# mrpl-14 Mitochondrial Ribosomal Protein, Large in Caenorhabditis elegans [Q20430]

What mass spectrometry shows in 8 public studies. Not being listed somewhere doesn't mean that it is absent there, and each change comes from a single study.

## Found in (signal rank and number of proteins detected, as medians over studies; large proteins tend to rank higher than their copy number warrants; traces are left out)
young adult; #1900 of 5200 (2 studies, 1500 to 2300)
whole organism; #2000 of 3800 (3 studies, 2000 to 2600)
whole body; #2600 of 5100 (2 studies, 2500 to 2800)
whole animal; #2900 of 6000 (1 study)

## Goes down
adult day 12 vs adult day 2, both control RNAi — whole adult Caenorhabditis elegans worms fed E. coli HT115 — 1.6x (n=5)
200 µg/mL silica nanoparticles vs water mock control — whole 4-day-old adult Caenorhabditis elegans EG1285 unc-47p::GFP GABAergic reporter worms — 1.7x (n=6)